# 3-Ureidopropionic acid

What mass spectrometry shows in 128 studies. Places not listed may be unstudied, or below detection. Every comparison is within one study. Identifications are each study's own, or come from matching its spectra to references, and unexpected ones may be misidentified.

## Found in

* blood serum (Mus musculus): 15 studies
* blood plasma (Homo sapiens): 14 studies
* liver (Mus musculus): 12 studies
* blood plasma (Mus musculus): 10 studies
* urine (Homo sapiens): 6 studies
* blood serum (Homo sapiens): 5 studies
* kidney (Mus musculus): 4 studies
* cerebrospinal fluid (Mus musculus): 4 studies
* K562 cells (Homo sapiens): 3 studies
* feces (Homo sapiens): 3 studies
* feces (Mus musculus): 3 studies
* cecal contents (Mus musculus): 3 studies
* hippocampus (Rattus norvegicus): 3 studies
* uterine fluid (Bos taurus): 2 studies
* skeletal muscle (Bos taurus): 2 studies
* L1 larva (Caenorhabditis elegans): 2 studies
* blood serum (Canis lupus familiaris): 2 studies
* liver (Homo sapiens): 2 studies
* left ventricle (Homo sapiens): 2 studies
* lung (Mus musculus): 2 studies
* heart (Mus musculus): 2 studies
* colon contents (Mus musculus): 2 studies
* right ventricle (Rattus norvegicus): 2 studies
* whole animal (Aphaenogaster picea): 1 study
* whole body (Apis mellifera): 1 study
* blood plasma (Bos taurus): 1 study
* whole animal (Caenorhabditis elegans): 1 study
* cultured cells (Candida albicans): 1 study
* MDCK cells (Canis lupus familiaris): 1 study
* edible part (Capsicum annuum): 1 study
* mother bulb (Corydalis yanhusuo): 1 study
* son bulb (Corydalis yanhusuo): 1 study
* embryo (Danio rerio): 1 study
* larva (Danio rerio): 1 study
* fruit (Eriobotrya japonica): 1 study
* edible part (Fragaria x ananassa): 1 study
* pancreas (Homo sapiens): 1 study
* HT-29 cells (Homo sapiens): 1 study
* breast milk (Homo sapiens): 1 study
* blood serum (Homo sapiens with Plasmodium falciparum): 1 study
* fallopian tube epithelial cells (Homo sapiens): 1 study
* ovarian cancer cells (Homo sapiens): 1 study
* right ventricle (Homo sapiens): 1 study
* multiple myeloma cells (Homo sapiens): 1 study
* peripheral blood mononuclear cells (Homo sapiens): 1 study
* cerebrospinal fluid (Homo sapiens): 1 study
* SEM cells (Homo sapiens): 1 study
* NALM-6 cells (Homo sapiens): 1 study
* edible part (Lactuca sativa): 1 study
* blood serum (Macaca fascicularis): 1 study
* hepatic portal vein serum (Macaca fascicularis): 1 study
* feces (Mus musculus with Bacteroides acidifaciens): 1 study
* feces (Mus musculus with Clostridia): 1 study
* feces (Mus musculus with Escherichia coli): 1 study
* cecal contents (Mus musculus with Clostridioides difficile): 1 study
* blood serum (Mus musculus with Pseudomonas aeruginosa): 1 study
* small intestine contents (Mus musculus): 1 study
* urine (Mus musculus): 1 study
* urine (Mus musculus with Clostridium sporogenes): 1 study
* blood plasma (Mus musculus with Plasmodium chabaudi): 1 study
* cecum (Mus musculus): 1 study
* tumor-infiltrating neutrophils (Mus musculus): 1 study
* spleen B cells (Mus musculus): 1 study
* tumor-associated myeloid cells (Mus musculus): 1 study
* small intestine (Mus musculus): 1 study
* embryonic liver (Mus musculus): 1 study
* embryonic cerebrospinal fluid (Mus musculus): 1 study
* colon mucosa (Mus musculus): 1 study
* extraocular muscle (Mus musculus): 1 study
* quadriceps muscle (Mus musculus): 1 study
* stomach contents (Mus musculus): 1 study
* proximal small intestine contents (Mus musculus): 1 study
* mid small intestine contents (Mus musculus): 1 study
* distal small intestine contents (Mus musculus): 1 study
* bronchoalveolar lavage fluid (Mus musculus): 1 study
* gastrocnemius muscle (Mus musculus): 1 study
* edible part (Ocimum basilicum): 1 study
* rumen fluid (Ovis aries): 1 study
* fruit (Prunus armeniaca): 1 study
* hypothalamus (Rattus norvegicus): 1 study
* amniotic fluid (Rattus norvegicus): 1 study
* blood plasma (Rattus norvegicus): 1 study
* edible part (Spinacia oleracea): 1 study
* feces (Sus scrofa): 1 study
* feces (Sus scrofa with Escherichia coli): 1 study
* blood plasma (Tamiasciurus hudsonicus): 1 study
* flag leaf (Triticum aestivum): 1 study
* edible part (Zea mays): 1 study
* small intestine contents (microbial community with Mus musculus): 1 study
* cecal contents (microbial community with Mus musculus): 1 study
* feces (microbial community with Homo sapiens): 1 study

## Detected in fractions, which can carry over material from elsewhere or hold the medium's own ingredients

* cultured cells, ethyl acetate extract of culture broth (Escherichia coli): 1 study
* breast milk, fat fraction (Homo sapiens): 1 study
* breast milk, skim fraction (Homo sapiens): 1 study

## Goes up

* plasma of female NZO/HILtJ mice | Plasmodium chabaudi infection vs uninfected | 3× (n=10)
* blood plasma of adult patients hospitalized with suspected infection and control participants | melioidosis vs Escherichia coli infection | 3.2× (n=22)
* plasma from adult humans | septic shock vs ambulatory controls | 2× (n=19)
* serum of children | Plasmodium falciparum malaria vs before infection | 1.6× (n=99)
* serum of adult male CD2F1 mice bearing C26 colon carcinoma tumors | cachectic vs non-cachectic C26 tumor, both on isocaloric feeding | 2.8× (n=10)
* cecal content of cefoperazone-treated adult C57BL/6 mice | 30 h after C. difficile challenge vs before challenge | 3.2× (n=7)
* luminal contents of the cecum of C57BL/6 mice | amoxicillin vs vehicle | 4.2× (n=6)
* luminal contents of the colon of C57BL/6 mice | amoxicillin vs vehicle | 3.7× (n=5)
* human feces | Crohn's disease vs healthy controls | 2.5× (n=27)
* feces of female C57BL/6J mice bearing subcutaneous tumors | high-cellulose purified diet vs low-fiber purified diet, both with anti-PD-1 | 4.4× (n=6)
* feces of female C57BL/6J mice bearing subcutaneous tumors | high-cellulose purified diet with 8% inulin vs low-fiber purified diet, both with anti-PD-1 | 3× (n=6)
* flag leaves of stay-green bread wheat genotype | high temperature vs control temperature, 10 days | 2.1× (n=6)
* whole 7-day-old zebrafish larvae | ndufs2-/- vs wild type | 12× (n=3)
* liver of adult female NSG mice | Fasnall (6 h) vs control | 2.8× (n=3)
* human macrophages differentiated in culture from CD14+ blood monocytes with M-CSF | IFN-gamma and LPS for 72 h vs M0 (M-CSF only) | 12× (n=3)
* Gr1-positive tumor-associated myeloid cells isolated by magnetic beads from brain tumors of glioma-bearing mice | radiation plus nanoparticle therapy vs radiation alone | 7.5× (n=3)

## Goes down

* serum of mice | 8% hypoxia for 2 days vs normoxia | 2.4× (n=8)
* serum of adult mice | TgLC vs TgL mice after tamoxifen, both fasted | 3.2× (n=4)
* bronchoalveolar lavage fluid of adult male C57BL/6 mice | bleomycin (2 weeks) vs saline | 3.4× (n=6)
* fresh cerebrospinal fluid of CD-1 mice vs fresh cerebrospinal fluid of adult CD-1 mice | embryonic (E14.5) CSF vs adult female CSF, both fresh | 2.9× (n=4)
* fresh cerebrospinal fluid of CD-1 mice vs fresh cerebrospinal fluid of adult CD-1 mice | embryonic (E14.5) CSF vs adult male CSF, both fresh | 2.5× (n=4)
* frozen cerebrospinal fluid of CD-1 mice vs frozen cerebrospinal fluid of adult CD-1 mice | embryonic (E14.5) CSF vs adult female CSF, both frozen | 3.3× (n=4)
* frozen cerebrospinal fluid of CD-1 mice vs frozen cerebrospinal fluid of adult CD-1 mice | embryonic (E14.5) CSF vs adult male CSF, both frozen | 3.5× (n=4)
* luminal contents of the distal small intestine of C57BL/6 mice | amoxicillin vs vehicle | 4.5× (n=6)
* feces of germ-free C57BL/6 mice | Clostridia consortium colonization vs germ-free | 3.2× (n=4)
* feces of germ-free C57BL/6 mice | Escherichia coli colonization vs germ-free | 7.1× (n=3)
* heart of symptomatic mice | CHCHD10 S59L/+ knock-in vs wild type | 4× (n=12)
* kidney of adult mice | cecal ligation and puncture sepsis (24 h) vs sham, both given 12C-serine | 3.6× (n=4)
* lungs of 10-week-old female WT C57BL/6J mice | ozone (2 ppm, 3 h) vs room air in WT mice | 1.6× (n=8)
* lung tissue of adult male C57BL/6J mice | ozone vs air, both on control water | 2× (n=8)
* right ventricular free wall of adult male rats | SC144 vs vehicle, both in monocrotaline rats | 3.3× (n=10)
* son bulbs of field-grown Corydalis yanhusuo | maturity period vs expansion period | 1.6× (n=3)

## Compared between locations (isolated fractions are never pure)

* Mus musculus | kidney vs liver | 3.2× higher (n=3)